# Actin, alpha skeletal muscle (ACTA1) in Equus caballus

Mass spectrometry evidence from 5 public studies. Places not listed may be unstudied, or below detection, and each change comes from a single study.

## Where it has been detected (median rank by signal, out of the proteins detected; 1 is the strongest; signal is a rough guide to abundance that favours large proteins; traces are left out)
left ventricle | #340 of 3600 (2 studies, 140 to 540)
common digital extensor tendon | #360 of 3800 (1 study)
superficial digital flexor tendon | #460 of 4600 (1 study)
deep digital flexor tendon | #500 of 3900 (1 study)
right ventricle | #740 of 4600 (1 study)
left atrium | #630 of 3100 (3 studies, 100 to 890)
right atrium | #790 of 3900 (2 studies, 130 to 1400)
myofibroblasts | #1400 of 3200 (1 study)